Title: APZ42_004897 (40S ribosomal protein S2) in Daphnia magna

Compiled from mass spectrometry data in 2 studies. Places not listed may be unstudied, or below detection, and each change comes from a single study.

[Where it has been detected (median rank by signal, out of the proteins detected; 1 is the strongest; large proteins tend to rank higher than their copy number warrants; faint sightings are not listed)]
• gut — #100 of 5000 (1 study)
• whole body — #99 of 4400 (1 study)
• whole organism — #320 of 2300 (1 study)